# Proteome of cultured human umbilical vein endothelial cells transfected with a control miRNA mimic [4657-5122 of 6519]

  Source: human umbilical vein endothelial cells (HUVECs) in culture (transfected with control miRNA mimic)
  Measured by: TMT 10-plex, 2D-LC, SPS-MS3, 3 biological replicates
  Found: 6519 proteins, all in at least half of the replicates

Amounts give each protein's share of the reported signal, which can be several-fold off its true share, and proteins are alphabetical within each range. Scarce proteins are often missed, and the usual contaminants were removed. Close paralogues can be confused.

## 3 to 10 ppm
Gene,Protein name
ABCB8,Mitochondrial potassium channel ATP-binding subunit
ABHD12,Lysophosphatidylserine lipase ABHD12
ABHD12B,Protein ABHD12B
ABLIM3,Actin-binding LIM protein 3
ACAD8,"Isobutyryl-CoA dehydrogenase, mitochondrial"
ACADS,"Short-chain specific acyl-CoA dehydrogenase, mitochondrial"
ACOT8,Acyl-coenzyme A thioesterase 8
ADAMTS1,A disintegrin and metalloproteinase with thrombospondin motifs 1
ADAMTS4,A disintegrin and metalloproteinase with thrombospondin motifs 4
ADGRG1,Adhesion G-protein coupled receptor G1
AFAP1L1,Actin filament-associated protein 1-like 1
AGTRAP,Type-1 angiotensin II receptor-associated protein
ALG6,"Dolichyl pyrophosphate Man9GlcNAc2 alpha-1,3-glucosyltransferase"
ALG9,"Alpha-1,2-mannosyltransferase ALG9"
ALKBH8,tRNA (carboxymethyluridine(34)-5-O)-methyltransferase ALKBH8
ANAPC16,Anaphase-promoting complex subunit 16
ANAPC2,Anaphase-promoting complex subunit 2
ANLN,Anillin
AP4M1,AP-4 complex subunit mu-1
ARAF,Serine/threonine-protein kinase A-Raf
ARHGEF11,Rho guanine nucleotide exchange factor 11
ARHGEF15,Rho guanine nucleotide exchange factor 15
ARHGEF18,Rho guanine nucleotide exchange factor 18
ARID4B,AT-rich interactive domain-containing protein 4B
ARIH2,E3 ubiquitin-protein ligase ARIH2
ARL6,ADP-ribosylation factor-like protein 6
ARL6IP6,ADP-ribosylation factor-like protein 6-interacting protein 6
ARLN,Sarcoplasmic/endoplasmic reticulum calcium ATPase regulator ARLN
ART4,Ecto-ADP-ribosyltransferase 4
ASZ1,"Ankyrin repeat, SAM and basic leucine zipper domain-containing protein 1"
ATF7IP,Activating transcription factor 7-interacting protein 1
ATG16L1,Autophagy-related protein 16-1
ATP5MK,"ATP synthase F(0) complex subunit k, mitochondrial"
ATRN,Attractin
ATXN3,Ataxin-3
ATXN7L3B,Ataxin-7-like protein 3B
AVIL,Advillin
B3GALT6,"Beta-1,3-galactosyltransferase 6"
B3GLCT,"Beta-1,3-glucosyltransferase"
B3GNT2,"N-acetyllactosaminide beta-1,3-N-acetylglucosaminyltransferase 2"
B4GAT1,"Beta-1,4-glucuronyltransferase 1"
BAD,Bcl2-associated agonist of cell death
BCL7C,B-cell CLL/lymphoma 7 protein family member C
BICD1,Protein bicaudal D homolog 1
BLOC1S2,Biogenesis of lysosome-related organelles complex 1 subunit 2
BOLA1,BolA-like protein 1
BORCS5,BLOC-1-related complex subunit 5
BRAP,BRCA1-associated protein
BST1,ADP-ribosyl cyclase/cyclic ADP-ribose hydrolase 2
C14orf119,Uncharacterized protein C14orf119
C17orf75,Protein Njmu-R1
C19orf47,Uncharacterized protein C19orf47
C2CD4A,C2 calcium-dependent domain-containing protein 4A
C2orf49,Ashwin
C2orf76,UPF0538 protein C2orf76
C4A,Complement C4-A
CACNA1F,Voltage-dependent L-type calcium channel subunit alpha-1F
CALHM5,Calcium homeostasis modulator protein 5
CARD10,Caspase recruitment domain-containing protein 10
CARD6,Caspase recruitment domain-containing protein 6
CASK,Peripheral plasma membrane protein CASK
CASP8,Caspase-8
CBLL1,E3 ubiquitin-protein ligase Hakai
CCDC32,Coiled-coil domain-containing protein 32
CCDC51,Mitochondrial potassium channel
CCDC59,Thyroid transcription factor 1-associated protein 26
CCK,Cholecystokinin
CCT8L2,T-complex protein 1 subunit theta-like 2
CD99L2,CD99 antigen-like protein 2
CDC42SE1,CDC42 small effector protein 1
CDH13,Cadherin-13
CDK11B,Cyclin-dependent kinase 11B
CDKN2A,Cyclin-dependent kinase inhibitor 2A
CFAP61,Cilia- and flagella-associated protein 61
CGGBP1,CGG triplet repeat-binding protein 1
CHAF1A,Chromatin assembly factor 1 subunit A
CHD1L,Chromodomain-helicase-DNA-binding protein 1-like
CHRAC1,Chromatin accessibility complex protein 1
CHRNB3,Neuronal acetylcholine receptor subunit beta-3
CIAO2A,Cytosolic iron-sulfur assembly component 2A
CKLF,Chemokine-like factor
CKS2,Cyclin-dependent kinases regulatory subunit 2
CLDN5,Claudin-5
CLDND1,Claudin domain-containing protein 1
CLEC16A,Protein CLEC16A
CLN3,Battenin
CLSTN1,Calsyntenin-1
CNIH4,Protein cornichon homolog 4
COL6A3,Collagen alpha-3(VI) chain
CORO1A,Coronin-1A
CRBN,Protein cereblon
CROT,Peroxisomal carnitine O-octanoyltransferase
CSNK1G1,Casein kinase I isoform gamma-1
CST9LP1,Putative cystatin-9-like protein CST9LP1
CSTF2,Cleavage stimulation factor subunit 2
CWC27,Spliceosome-associated protein CWC27 homolog
CXXC1,CXXC-type zinc finger protein 1
CYB561A3,Lysosomal membrane ascorbate-dependent ferrireductase CYB561A3
CYP2E1,Cytochrome P450 2E1
CYTH1,Cytohesin-1
D2HGDH,"D-2-hydroxyglutarate dehydrogenase, mitochondrial"
DAXX,Death domain-associated protein 6
DDX51,ATP-dependent RNA helicase DDX51
DESI2,Deubiquitinase DESI2
DHFR,Dihydrofolate reductase
DHODH,"Dihydroorotate dehydrogenase (quinone), mitochondrial"
DHRS1,Dehydrogenase/reductase SDR family member 1
DHX33,ATP-dependent RNA helicase DHX33
DIAPH3,Protein diaphanous homolog 3
DKK3,Dickkopf-related protein 3
DLC1,Rho GTPase-activating protein 7
DMD,Dystrophin
DNAH2,Dynein axonemal heavy chain 2
DNAJB9,DnaJ homolog subfamily B member 9
DNM3,Dynamin-3
DPP8,Dipeptidyl peptidase 8
DROSHA,Ribonuclease 3
DSN1,Kinetochore-associated protein DSN1 homolog
DUS2,tRNA-dihydrouridine(20) synthase [NAD(P)+]-like
DYM,Dymeclin
EARS2,"Nondiscriminating glutamyl-tRNA synthetase EARS2, mitochondrial"
EEF1A1,Elongation factor 1-alpha 1
EFNB1,Ephrin-B1
ELAPOR2,Endosome/lysosome-associated apoptosis and autophagy regulator family member 2
EP400,E1A-binding protein p400
ETNK1,Ethanolamine kinase 1
EXTL2,Exostosin-like 2
FAAP100,Fanconi anemia core complex-associated protein 100
FAM110A,Protein FAM110A
FAM177A1,Protein FAM177A1
FAM210A,Protein FAM210A
FAM89B,Leucine repeat adapter protein 25
FAM98C,Protein FAM98C
FARP1,"FERM, ARHGEF and pleckstrin domain-containing protein 1"
FAS,Tumor necrosis factor receptor superfamily member 6
FBRSL1,Fibrosin-1-like protein
FBXL20,F-box/LRR-repeat protein 20
FBXO38,F-box only protein 38
FES,Tyrosine-protein kinase Fes/Fps
FEZ2,Fasciculation and elongation protein zeta-2
FIBP,Acidic fibroblast growth factor intracellular-binding protein
FOSL1,Fos-related antigen 1
FRG1,Protein FRG1
FRMD6,FERM domain-containing protein 6
FSD1,Fibronectin type III and SPRY domain-containing protein 1
FUT8,"Alpha-(1,6)-fucosyltransferase"
FXN,"Frataxin, mitochondrial"
FYTTD1,UAP56-interacting factor
GALM,Galactose mutarotase
GALT,Galactose-1-phosphate uridylyltransferase
GATB,"Glutamyl-tRNA(Gln) amidotransferase subunit B, mitochondrial"
GCA,Grancalcin
GEMIN8,Gem-associated protein 8
GINS2,DNA replication complex GINS protein PSF2
GINS3,DNA replication complex GINS protein PSF3
GINS4,DNA replication complex GINS protein SLD5
GIPC2,PDZ domain-containing protein GIPC2
GLIPR1,Glioma pathogenesis-related protein 1
GLT8D1,Glycosyltransferase 8 domain-containing protein 1
GLUL,Glutamine synthetase
GMEB2,Glucocorticoid modulatory element-binding protein 2
GNG11,Guanine nucleotide-binding protein G(I)/G(S)/G(O) subunit gamma-11
GNG5,Guanine nucleotide-binding protein G(I)/G(S)/G(O) subunit gamma-5
GOLGA7,Golgin subfamily A member 7
GOPC,Golgi-associated PDZ and coiled-coil motif-containing protein
GPATCH11,G patch domain-containing protein 11
GPR89A,Golgi pH regulator A
GRAMD1A,Protein Aster-A
H1-3,Histone H1.3
H1-4,Histone H1.4
HABP2,Factor VII-activating protease
HAL,Histidine ammonia-lyase
HAUS4,HAUS augmin-like complex subunit 4
HAUS5,HAUS augmin-like complex subunit 5
HAUS6,HAUS augmin-like complex subunit 6
HAUS7,HAUS augmin-like complex subunit 7
HELZ2,3'-5' exoribonuclease HELZ2
HERC1,Probable E3 ubiquitin-protein ligase HERC1
HIRA,Protein HIRA
HUS1,Checkpoint protein HUS1
IFT20,Intraflagellar transport protein 20 homolog
IFT74,Intraflagellar transport protein 74 homolog
ILRUN,Protein ILRUN
INTS4,Integrator complex subunit 4
INTS5,Integrator complex subunit 5
INTS8,Integrator complex subunit 8
IRF2,Interferon regulatory factor 2
IRF2BP1,Interferon regulatory factor 2-binding protein 1
IRF2BPL,Probable E3 ubiquitin-protein ligase IRF2BPL
ITGA10,Integrin alpha-10
KAT7,Histone acetyltransferase KAT7
KDSR,3-ketodihydrosphingosine reductase
KHDRBS3,"KH domain-containing, RNA-binding, signal transduction-associated protein 3"
KIAA1191,Putative monooxygenase p33MONOX
KIF11,Kinesin-like protein KIF11
KIF21A,Kinesin-like protein KIF21A
KIF3B,Kinesin-like protein KIF3B
KIRREL1,Kin of IRRE-like protein 1
KLHDC4,Kelch domain-containing protein 4
KLHL18,Kelch-like protein 18
LAGE3,EKC/KEOPS complex subunit LAGE3
LAMA1,Laminin subunit alpha-1
LARP1B,La-related protein 1B
LARS2,"Leucine--tRNA ligase, mitochondrial"
LDLR,Low-density lipoprotein receptor
LENG8,Leukocyte receptor cluster member 8
LEPROT,Leptin receptor gene-related protein
LHCGR,Lutropin-choriogonadotropic hormone receptor
LMBRD1,Lysosomal cobalamin transport escort protein LMBD1
LRRC32,Transforming growth factor beta activator LRRC32
LRWD1,Leucine-rich repeat and WD repeat-containing protein 1
LSM12,Protein LSM12
MACO1,Macoilin
MAD2L1,Mitotic spindle assembly checkpoint protein MAD2A
MAGED1,Melanoma-associated antigen D1
MALSU1,Mitochondrial assembly of ribosomal large subunit protein 1
MANSC1,MANSC domain-containing protein 1
MAP2K7,Dual specificity mitogen-activated protein kinase kinase 7
MAP3K20,Mitogen-activated protein kinase kinase kinase 20
MARCHF3,E3 ubiquitin-protein ligase MARCHF3
MBLAC2,Acyl-coenzyme A thioesterase MBLAC2
MCEE,"Methylmalonyl-CoA epimerase, mitochondrial"
MCL1,Induced myeloid leukemia cell differentiation protein Mcl-1
MCM3AP,Germinal-center associated nuclear protein
MED15,Mediator of RNA polymerase II transcription subunit 15
MED17,Mediator of RNA polymerase II transcription subunit 17
MED21,Mediator of RNA polymerase II transcription subunit 21
MED22,Mediator of RNA polymerase II transcription subunit 22
MED23,Mediator of RNA polymerase II transcription subunit 23
MED30,Mediator of RNA polymerase II transcription subunit 30
METTL9,Protein-L-histidine N-pros-methyltransferase
MGAT5,"Alpha-1,6-mannosylglycoprotein 6-beta-N-acetylglucosaminyltransferase A"
MID1,E3 ubiquitin-protein ligase Midline-1
MIF4GD,MIF4G domain-containing protein
MPHOSPH8,M-phase phosphoprotein 8
MPZL2,Myelin protein zero-like protein 2
MRC2,C-type mannose receptor 2
MROH1,Maestro heat-like repeat-containing protein family member 1
MRPL23,Large ribosomal subunit protein uL23m
MRPL34,Large ribosomal subunit protein bL34m
MRPL42,Large ribosomal subunit protein mL42
MRPS12,Small ribosomal subunit protein uS12m
MRPS18A,Large ribosomal subunit protein mL66
MRPS24,Small ribosomal subunit protein uS3m
MSH3,DNA mismatch repair protein Msh3
MT-ND5,NADH-ubiquinone oxidoreductase chain 5
MTERF3,"Transcription termination factor 3, mitochondrial"
MTLN,Mitoregulin
MVB12A,Multivesicular body subunit 12A
MYO18A,Unconventional myosin-XVIIIa
MZT1,Mitotic-spindle organizing protein 1
NAA16,"N-alpha-acetyltransferase 16, NatA auxiliary subunit"
NAA30,N-alpha-acetyltransferase 30
NAA40,N-alpha-acetyltransferase 40
NADK2,"NAD kinase 2, mitochondrial"
NAXD,ATP-dependent (S)-NAD(P)H-hydrate dehydratase
NBEAL2,Neurobeachin-like protein 2
NDE1,Nuclear distribution protein nudE homolog 1
NDFIP1,NEDD4 family-interacting protein 1
NDUFAF5,"Arginine-hydroxylase NDUFAF5, mitochondrial"
NDUFAF7,"Protein arginine methyltransferase NDUFAF7, mitochondrial"
NDUFB7,NADH dehydrogenase [ubiquinone] 1 beta subcomplex subunit 7
NDUFB8,"NADH dehydrogenase [ubiquinone] 1 beta subcomplex subunit 8, mitochondrial"
NEDD4L,E3 ubiquitin-protein ligase NEDD4-like
NEIL1,Endonuclease 8-like 1
NEPRO,Nucleolus and neural progenitor protein
NFKBIE,NF-kappa-B inhibitor epsilon
NISCH,Nischarin
NKIRAS2,NF-kappa-B inhibitor-interacting Ras-like protein 2
NLRC3,NLR family CARD domain-containing protein 3
NME6,Nucleoside diphosphate kinase 6
NOA1,Nitric oxide-associated protein 1
NOM1,Nucleolar MIF4G domain-containing protein 1
NOP10,H/ACA ribonucleoprotein complex subunit 3
NRM,Nurim
NSL1,Kinetochore-associated protein NSL1 homolog
NSMCE4A,Non-structural maintenance of chromosomes element 4 homolog A
NSUN6,tRNA (cytosine(72)-C(5))-methyltransferase NSUN6
NT5C3B,7-methylguanosine phosphate-specific 5'-nucleotidase
NTAN1,Protein N-terminal asparagine amidohydrolase
NUDT14,Uridine diphosphate glucose pyrophosphatase NUDT14
NUSAP1,Nucleolar and spindle-associated protein 1
NVL,Nuclear valosin-containing protein-like
OAS1,2'-5'-oligoadenylate synthase 1
OCC1,Overexpressed in colon carcinoma 1 protein
ORC3,Origin recognition complex subunit 3
ORC5,Origin recognition complex subunit 5
OSBPL1A,Oxysterol-binding protein-related protein 1
OSGEP,tRNA N6-adenosine threonylcarbamoyltransferase
OXR1,Oxidation resistance protein 1
P4HA3,Prolyl 4-hydroxylase subunit alpha-3
PAK1,Serine/threonine-protein kinase PAK 1
PAN2,PAN2-PAN3 deadenylation complex catalytic subunit PAN2
PANK2,"Pantothenate kinase 2, mitochondrial"
PARD3,Partitioning defective 3 homolog
PARP12,Protein mono-ADP-ribosyltransferase PARP12
PCNX2,Pecanex-like protein 2
PCYT2,Ethanolamine-phosphate cytidylyltransferase
PDCD1LG2,Programmed cell death 1 ligand 2
PDE3A,"cGMP-inhibited 3',5'-cyclic phosphodiesterase 3A"
PEX13,Peroxisomal membrane protein PEX13
PFKFB3,"6-phosphofructo-2-kinase/fructose-2,6-bisphosphatase 3"
PGBD3,PiggyBac transposable element-derived protein 3
PHAX,Phosphorylated adapter RNA export protein
PHF14,PHD finger protein 14
PHIP,PH-interacting protein
PHKA1,"Phosphorylase b kinase regulatory subunit alpha, skeletal muscle isoform"
PHKB,Phosphorylase b kinase regulatory subunit beta
PIP4K2B,Phosphatidylinositol 5-phosphate 4-kinase type-2 beta
PKD1L2,Polycystin-1-like protein 2
PLEKHJ1,Pleckstrin homology domain-containing family J member 1
PLSCR1,Phospholipid scramblase 1
PMS2,Mismatch repair endonuclease PMS2
POGK,Pogo transposable element with KRAB domain
POLD4,DNA polymerase delta subunit 4
POLR2H,"DNA-directed RNA polymerases I, II, and III subunit RPABC3"
POLR3A,DNA-directed RNA polymerase III subunit RPC1
POLR3B,DNA-directed RNA polymerase III subunit RPC2
POLR3F,DNA-directed RNA polymerase III subunit RPC6
PPARD,Peroxisome proliferator-activated receptor delta
PPP1R3D,Protein phosphatase 1 regulatory subunit 3D
PPP3CC,Serine/threonine-protein phosphatase 2B catalytic subunit gamma isoform
PPRC1,Peroxisome proliferator-activated receptor gamma coactivator-related protein 1
PRKD2,Serine/threonine-protein kinase D2
PSEN1,Presenilin-1
PSMG3,Proteasome assembly chaperone 3
PTBP3,Polypyrimidine tract-binding protein 3
PTCHD4,Patched domain-containing protein 4
PTDSS2,Phosphatidylserine synthase 2
PTK2B,Protein-tyrosine kinase 2-beta
PTPN2,Tyrosine-protein phosphatase non-receptor type 2
PTPN21,Tyrosine-protein phosphatase non-receptor type 21
QPCTL,Glutaminyl-peptide cyclotransferase-like protein
QRSL1,"Glutamyl-tRNA(Gln) amidotransferase subunit A, mitochondrial"
RAB2B,Ras-related protein Rab-2B
RAB43,Ras-related protein Rab-43
RALBP1,RalA-binding protein 1
RAP2C,Ras-related protein Rap-2c
RBM12B,RNA-binding protein 12B
RBM19,Probable RNA-binding protein 19
REEP3,Receptor expression-enhancing protein 3
REPIN1,DNA-binding protein REPIN1
REXO4,RNA exonuclease 4
RFXANK,DNA-binding protein RFXANK
RGL2,Ral guanine nucleotide dissociation stimulator-like 2
RGN,Regucalcin
RMND5A,E3 ubiquitin-protein transferase RMND5A
RND3,Rho-related GTP-binding protein RhoE
RNF113A,E3 ubiquitin-protein ligase RNF113A
RNF34,E3 ubiquitin-protein ligase RNF34
ROBO1,Roundabout homolog 1
ROR1,Inactive tyrosine-protein kinase transmembrane receptor ROR1
RPAIN,RPA-interacting protein
RPRD1A,Regulation of nuclear pre-mRNA domain-containing protein 1A
RPS6KB1,Ribosomal protein S6 kinase beta-1
RSL24D1,Probable ribosome biogenesis protein RLP24
RSPRY1,RING finger and SPRY domain-containing protein 1
RYR2,Ryanodine receptor 2
SBF1,Myotubularin-related protein 5
SBNO1,Protein strawberry notch homolog 1
SDHAF2,"Succinate dehydrogenase assembly factor 2, mitochondrial"
SDSL,Serine dehydratase-like
SELENOW,Selenoprotein W
SEMA3D,Semaphorin-3D
SGK3,Serine/threonine-protein kinase Sgk3
SGPP1,Sphingosine-1-phosphate phosphatase 1
SIN3B,Paired amphipathic helix protein Sin3b
SLC12A6,Solute carrier family 12 member 6
SLC12A9,Solute carrier family 12 member 9
SLC25A10,Mitochondrial dicarboxylate carrier
SLC25A15,Mitochondrial ornithine transporter 1
SLC25A40,Mitochondrial glutathione transporter SLC25A40
SLC25A46,Mitochondrial outer membrane protein SLC25A46
SLC26A2,Sulfate transporter
SLC2A6,"Solute carrier family 2, facilitated glucose transporter member 6"
SLC35A2,UDP-galactose translocator
SLC38A7,Sodium-coupled neutral amino acid transporter 7
SLC5A6,Sodium-dependent multivitamin transporter
SMAD3,Mothers against decapentaplegic homolog 3
SMG1,Serine/threonine-protein kinase SMG1
SMPD1,Sphingomyelin phosphodiesterase
SNIP1,Smad nuclear-interacting protein 1
SOS1,Son of sevenless homolog 1
SOX17,Transcription factor SOX-17
SP3,Transcription factor Sp3
SPG21,Maspardin
SPG7,Mitochondrial inner membrane m-AAA protease component paraplegin
SPOUT1,28S rRNA (uridine-N(3))-methyltransferase
SPTB,"Spectrin beta chain, erythrocytic"
SSNA1,Microtubule nucleation factor SSNA1
STAG2,Cohesin subunit SA-2
STEEP1,STING ER exit protein
STK3,Serine/threonine-protein kinase 3
STK4,Serine/threonine-protein kinase 4
STX10,Syntaxin-10
STX11,Syntaxin-11
STX17,Syntaxin-17
SUPT4H1,Transcription elongation factor SPT4
SVBP,Small vasohibin-binding protein
SVIP,Small VCP/p97-interacting protein
TAF6,Transcription initiation factor TFIID subunit 6
TAF6L,TAF6-like RNA polymerase II p300/CBP-associated factor-associated factor 65 kDa subunit 6L
TBC1D22A,TBC1 domain family member 22A
TBC1D24,TBC1 domain family member 24
TCEAL1,Transcription elongation factor A protein-like 1
TCTN2,Tectonic-2
TDG,G/T mismatch-specific thymine DNA glycosylase
TEX264,Testis-expressed protein 264
TFE3,Transcription factor E3
THG1L,Probable tRNA(His) guanylyltransferase
TLE3,Transducin-like enhancer protein 3
TM7SF3,Transmembrane 7 superfamily member 3
TMBIM6,Bax inhibitor 1
TMEM14C,Transmembrane protein 14C
TMEM161A,Transmembrane protein 161A
TMEM59,Transmembrane protein 59
TMEM68,DGAT1/2-independent enzyme synthesizing storage lipids
TNFAIP2,Tumor necrosis factor alpha-induced protein 2
TNFSF18,Tumor necrosis factor ligand superfamily member 18
TNFSF4,Tumor necrosis factor ligand superfamily member 4
TP53BP2,Apoptosis-stimulating of p53 protein 2
TPX2,Targeting protein for Xklp2
TRABD,TraB domain-containing protein
TRAM2,Translocating chain-associated membrane protein 2
TRAPPC2L,Trafficking protein particle complex subunit 2-like protein
TRAPPC4,Trafficking protein particle complex subunit 4
TRIM27,Zinc finger protein RFP
TRIM33,E3 ubiquitin-protein ligase TRIM33
TRIT1,tRNA dimethylallyltransferase
TRMT2A,tRNA (uracil-5-)-methyltransferase homolog A
TTBK1,Tau-tubulin kinase 1
TTC17,Tetratricopeptide repeat protein 17
TTC9C,Tetratricopeptide repeat protein 9C
TTI2,TELO2-interacting protein 2
TUBB1,Tubulin beta-1 chain
TUBG1,Tubulin gamma-1 chain
TUT4,Terminal uridylyltransferase 4
TYK2,Non-receptor tyrosine-protein kinase TYK2
UBE2B,Ubiquitin-conjugating enzyme E2 B
UBN1,Ubinuclein-1
UGGT2,UDP-glucose:glycoprotein glucosyltransferase 2
UPP1,Uridine phosphorylase 1
VARS2,"Valine--tRNA ligase, mitochondrial"
VKORC1,Vitamin K epoxide reductase complex subunit 1
VMA12,Vacuolar ATPase assembly protein VMA12
VPS13A,Intermembrane lipid transfer protein VPS13A
VPS13D,Intermembrane lipid transfer protein VPS13D
VPS37A,Vacuolar protein sorting-associated protein 37A
VPS72,Vacuolar protein sorting-associated protein 72 homolog
VWA5A,von Willebrand factor A domain-containing protein 5A
WDHD1,WD repeat and HMG-box DNA-binding protein 1
WDR13,WD repeat-containing protein 13
WDR48,WD repeat-containing protein 48
WDR73,Integrator complex assembly factor WDR73
WIPI2,WD repeat domain phosphoinositide-interacting protein 2
WWP2,NEDD4-like E3 ubiquitin-protein ligase WWP2
XYLT2,Xylosyltransferase 2
ZBED1,E3 SUMO-protein ligase ZBED1
ZCRB1,Zinc finger CCHC-type and RNA-binding motif-containing protein 1
ZDHHC20,Palmitoyltransferase ZDHHC20
ZFAND2B,AN1-type zinc finger protein 2B
ZFYVE21,Zinc finger FYVE domain-containing protein 21
ZGPAT,Zinc finger CCCH-type with G patch domain-containing protein
ZNF512,Zinc finger protein 512
ZNF788P,Putative KRAB domain-containing protein ZNF788
ZNHIT6,Box C/D snoRNA protein 1